## Vibrio natriegens at 37 °C: highest versus lowest salinity

Vibrio natriegens, a marine bacterium with one of the fastest known growth rates, is being developed as a synthetic biology chassis. Bioreactor cultures at 37 °C and the highest salinity setting (S540) were compared with cultures at the lowest setting (S0), sampled at the first time point. Ectoine is made from aspartate through aspartate kinase, aspartate-semialdehyde dehydrogenase, diaminobutyrate transaminase, diaminobutyrate acetyltransferase and ectoine synthase, and glycine betaine is imported by dedicated transporters; both act as osmoprotectants.

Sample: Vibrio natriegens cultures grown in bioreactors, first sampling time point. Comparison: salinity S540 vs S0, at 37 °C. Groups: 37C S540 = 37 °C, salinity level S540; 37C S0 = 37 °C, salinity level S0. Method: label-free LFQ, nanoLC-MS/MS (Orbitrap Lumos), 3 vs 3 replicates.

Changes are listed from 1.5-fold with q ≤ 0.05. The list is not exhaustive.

Of 547 proteins compared, 42 were higher and 39 lower in “37C S540” than in “37C S0”.

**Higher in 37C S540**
BA894_08440 (Glycine betaine ABC transporter substrate-binding protein) [A0A1B1ECL1]: 50×, 3/3 agree, q=0.0008; BA894_19465 (Maltose ABC transporter substrate-binding protein MalE) [A0A1B1EIL4]: 7.6×, 3/3 agree, q=0.005; BA894_09915 (Diguanylate cyclase) [A0A1B1EDE4]: 7.4×, 3/3 agree, q=0.0009; BA894_07925 (Cytochrome c oxidase, cbb3-type subunit II) [A0A1B1ECA1]: 4.8×, 3/3 agree, q=0.005; BA894_06080 (Leucine-responsive transcriptional regulator) [A0A1B1EBC4]: 4×, 3/3 agree, q=0.005; BA894_07915 (Cbb3-type cytochrome c oxidase subunit) [A0A1B1ECJ7]: 3.7×, 3/3 agree, q=0.02; BA894_17000 (Phosphoenolpyruvate synthase) [A0A1B1EHZ4]: 3.6×, 3/3 agree, q=0.004; BA894_02085 (C4-dicarboxylate ABC transporter substrate-binding protein) [A0A1B1E995]: 3.6×, 3/3 agree, q=0.02; BA894_13425 (Ornithine carbamoyltransferase) [A0A1B1EF60]: 3.1×, 3/3 agree, q=0.005; gltD (Glutamate synthase) [A0A1B1E9L2]: 2.7×, 3/3 agree, q=0.001; BA894_03450 (Hydrolase) [A0A1B1EA01]: 2.7×, 3/3 agree, q=0.02; BA894_04610 (Citrate synthase) [A0A1B1EAM0]: 2.6×, 3/3 agree, q=0.005; lamB (Maltoporin) [A0A1B1EI80]: 2.6×, 3/3 agree, q=0.02; BA894_09325 (Fumarate hydratase class I) [A0A1B1ED17]: 2.6×, 3/3 agree, q=0.006; BA894_05665 (Isocitrate dehydrogenase, NADP-dependent) [A0A1B1EB33]: 2.5×, 3/3 agree, q=0.002; BA894_00625 (Delta-aminolevulinic acid dehydratase) [A0A1B1EGB5]: 2.5×, 3/3 agree, q=0.05; BA894_02500 (Ubiquinol-cytochrome c reductase iron-sulfur subunit) [A0A1B1E9H5]: 2.4×, 3/3 agree, q=0.005; BA894_01930 (Peptidyl-prolyl cis-trans isomerase) [A0A1B1E977]: 2.3×, 3/3 agree, q=0.006; BA894_02225 (Acetolactate synthase) [A0A1B1E9C7]: 2.1×, 3/3 agree, q=0.03; cmk (Cytidylate kinase) [A0A1B1EDN8]: 2.1×, 3/3 agree, q=0.02; BA894_12560 (Aconitate hydratase B) [A0A1B1EES2]: 2.1×, 3/3 agree, q=0.005.
BA894_11125 (Chemotaxis protein CheW) [A0A1B1EE14]: 2×, 3/3 agree, q=0.02; BA894_00230 (Nickel/dipeptide/oligopeptide ABC transporter substrate-binding protein) [A0A1B1E8B2]: 2×, 3/3 agree, q=0.01; BA894_10590 (Superoxide dismutase) [A0A1B1EEE1]: 1.9×, 3/3 agree, q=0.01; BA894_06200 (DNA-binding protein) [A0A1B1EBE9]: 1.9×, 3/3 agree, q=0.02; ppc (Phosphoenolpyruvate carboxylase) [A0A1B1EFF8]: 1.9×, 3/3 agree, q=0.007; nqrA (Na(+)-translocating NADH-quinone reductase subunit A) [A0A1B1EGM9]: 1.9×, 3/3 agree, q=0.01; BA894_04625 (Succinate dehydrogenase flavoprotein subunit) [A0A1B1EAM6]: 1.8×, 3/3 agree, q=0.04; aspS (Aspartate--tRNA ligase) [A0A1B1EB68]: 1.8×, 3/3 agree, q=0.03; atpF (ATP synthase subunit b) [A0A1B1EG82]: 1.8×, 3/3 agree, q=0.04; BA894_10235 (Oligopeptide ABC transporter substrate-binding protein OppA) [A0A1B1EGK4]: 1.7×, 3/3 agree, q=0.01; BA894_02705 (Glutamate synthase subunit alpha) [A0A1B1EA99]: 1.7×, 3/3 agree, q=0.007; BA894_17755 (ABC transporter ATP-binding protein) [A0A1B1EHS0]: 1.6×, 3/3 agree, q=0.03.

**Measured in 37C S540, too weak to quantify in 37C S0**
BA894_08410 (Aspartate kinase) [A0A1B1ECJ4]: 3/3 replicates; ectC (L-ectoine synthase) [A0A1B1ECL0]: 3/3 replicates; BA894_11300 (Flagellin) [A0A1B1EE36]: 3/3 replicates; BA894_11295 (Flagellin) [A0A1B1EE42]: 3/3 replicates; BA894_08430 (Glycine betaine/L-proline ABC transporter ATP-binding protein) [A0A1B1EDA6]: 3/3 replicates; map (Methionine aminopeptidase) [A0A1B1EEM7]: 3/3 replicates; BA894_08425 (Diaminobutyrate acetyltransferase) [A0A1B1ECJ3]: 3/3 replicates; BA894_04630 (Succinate dehydrogenase iron-sulfur subunit) [A0A1B1EAJ6]: 3/3 replicates; guaC (GMP reductase) [A0A1B1EGY0]: 3/3 replicates.

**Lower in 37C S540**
BA894_04960 (Colicin I receptor) [A0A1B1EAR2]: 21×, 3/3 agree, q=0.0006; BA894_04945 (Non-ribosomal peptide synthetase) [A0A1B1EAQ7]: 20×, 3/3 agree, q=0.0006; BA894_04930 (Isochorismate synthase) [A0A1B1EAP6]: 9.5×, 2/2 agree, q=0.005; potD (Putrescine-binding periplasmic protein) [A0A1B1EC93]: 5.4×, 3/3 agree, q=0.005; BA894_18725 (Ferric anguibactin-binding protein) [A0A1B1ELK5]: 5×, 3/3 agree, q=0.002; grcA (Autonomous glycyl radical cofactor) [A0A1B1E9V4]: 4.7×, 3/3 agree, q=0.002; ribA (GTP cyclohydrolase-2) [A0A1B1ED63]: 4.2×, 2/2 agree, q=0.04; BA894_13730 (Aspartokinase) [A0A1B1EF89]: 4×, 3/3 agree, q=0.001; BA894_23990 (Cold-shock protein) [A0A1B1EL05]: 3.3×, 3/3 agree, q=0.03; BA894_19325 (Ligand-gated channel) [A0A1B1EIN9]: 3.2×, 3/3 agree, q=0.02; metE (5-methyltetrahydropteroyltriglutamate--homocysteine methyltransferase) [A0A1B1EDA0]: 3.2×, 3/3 agree, q=0.003; BA894_00080 (Quinone oxidoreductase) [A0A1B1E8X0]: 3.1×, 3/3 agree, q=0.01; cysH (Phosphoadenosine phosphosulfate reductase) [A0A1B1EG25]: 2.7×, 3/3 agree, q=0.02; BA894_10730 (Ferrichrome-iron receptor) [A0A1B1EGL9]: 2.6×, 2/2 agree, q=0.01; BA894_04160 (Uncharacterized protein) [A0A1B1EAI5]: 2.5×, 3/3 agree, q=0.005; BA894_05550 (UPF0304 protein BA894_05550) [A0A1B1EBN9]: 2.3×, 2/2 agree, q=0.04; metAS (Homoserine O-succinyltransferase) [A0A1B1ECM7]: 2.3×, 3/3 agree, q=0.03; gcvP (Glycine dehydrogenase (decarboxylating)) [A0A1B1EK36]: 2.3×, 3/3 agree, q=0.02; BA894_17335 (Uncharacterized protein) [A0A1B1EHH4]: 2.2×, 3/3 agree, q=0.005; BA894_09545 (Saccharopine dehydrogenase) [A0A1B1ED71]: 2.2×, 3/3 agree, q=0.04.
cysD (Sulfate adenylyltransferase subunit 2) [A0A1B1E9E5]: 2.2×, 3/3 agree, q=0.008; BA894_05570 (Formate acetyltransferase) [A0A1B1EB20]: 2.2×, 3/3 agree, q=0.01; BA894_13995 (O-succinylhomoserine (Thiol)-lyase) [A0A1B1EFF5]: 2.1×, 3/3 agree, q=0.01; BA894_10980 (Beta-ketoacyl-[acyl-carrier-protein] synthase I) [A0A1B1EDY6]: 2.1×, 3/3 agree, q=0.01; BA894_13070 (D-3-phosphoglycerate dehydrogenase) [A0A1B1EF12]: 2.1×, 3/3 agree, q=0.005; dnaK (Chaperone protein DnaK) [A0A1B1EA41]: 2×, 3/3 agree, q=0.003; BA894_13075 (Oxidative stress defense protein) [A0A1B1EEZ2]: 2×, 3/3 agree, q=0.04; BA894_02235 (Pyruvate kinase) [A0A1B1E9J8]: 2×, 3/3 agree, q=0.04; glyA (Serine hydroxymethyltransferase) [A0A1B1EAE3]: 1.9×, 3/3 agree, q=0.02; aroB (3-dehydroquinate synthase) [A0A1B1EG44]: 1.9×, 2/2 agree, q=0.03; BA894_08485 (Uncharacterized protein) [A0A1B1ECV7]: 1.8×, 3/3 agree, q=0.04; BA894_13985 (Methylenetetrahydrofolate reductase) [A0A1B1EFG6]: 1.8×, 3/3 agree, q=0.006; rpsB (30S ribosomal protein S2) [A0A1B1EEZ6]: 1.8×, 3/3 agree, q=0.009; rplQ (50S ribosomal protein L17) [A0A1B1E962]: 1.6×, 3/3 agree, q=0.03; BA894_10605 (Aldehyde-alcohol dehydrogenase) [A0A1B1EDP0]: 1.6×, 3/3 agree, q=0.03; carB (Carbamoyl-phosphate synthase large chain) [A0A1B1E9K5]: 1.5×, 3/3 agree, q=0.05.

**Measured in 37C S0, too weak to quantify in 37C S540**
BA894_09550 (Aminotransferase class III) [A0A1B1ED51]: 3/3 replicates; BA894_08645 (N-carbamoylputrescine amidase) [A0A1B1ECP1]: 3/3 replicates; folD (Bifunctional protein FolD) [A0A1B1EAM2]: 3/3 replicates.

The ectoine pathway enzymes (aspartate kinase, diaminobutyrate acetyltransferase, ectoine synthase) and the glycine betaine transporter's ATP-binding subunit were detected only at high salt, and its binding protein rises strongly. Citric acid cycle enzymes and subunits of the cbb3-type cytochrome c oxidase also increase. The siderophore synthesis and iron-uptake proteins that fall are unusually high in the low-salt cultures at 37 °C specifically, so that part reflects a temperature-by-salinity interaction.